Title: Bacteroides thetaiotaomicron BT_1819, Winged helix-turn-helix domain-containing protein

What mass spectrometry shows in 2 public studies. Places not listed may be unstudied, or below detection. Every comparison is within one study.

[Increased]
- Bacteroides thetaiotaomicron VPI-5482 cultures in minimal medium; egg-white protein vs glucose as sole carbon source: 9.8x (n=3)
- Bacteroides thetaiotaomicron VPI-5482 cultures in minimal medium; mucin vs glucose as sole carbon source: 13x (n=3)
- Bacteroides thetaiotaomicron VPI-5482 cultures in minimal medium; soy protein vs glucose as sole carbon source: 7.4x (n=3)
- Bacteroides thetaiotaomicron VPI-5482 cultures in minimal medium; yeast protein vs glucose as sole carbon source: 8.3x (n=3)
- whole cells of Bacteroides thetaiotaomicron VPI-5482; rokA (glucokinase) deletion vs wild type: 18x (n=5)
- whole cells of Bacteroides thetaiotaomicron VPI-5482; rokA deletion in ppGpp0 background vs ppGpp0 alone: 18x (n=6)